TG 18:2_18:2_24:1

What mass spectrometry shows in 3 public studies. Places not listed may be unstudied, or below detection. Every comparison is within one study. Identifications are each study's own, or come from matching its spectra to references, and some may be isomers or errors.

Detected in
- blood plasma (Mus musculus); 1 study
- inguinal adipose tissue (Mus musculus); 1 study
- perigonadal adipose tissue (Mus musculus); 1 study

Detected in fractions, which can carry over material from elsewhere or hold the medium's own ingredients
- heart, mitochondria (Mus musculus); 1 study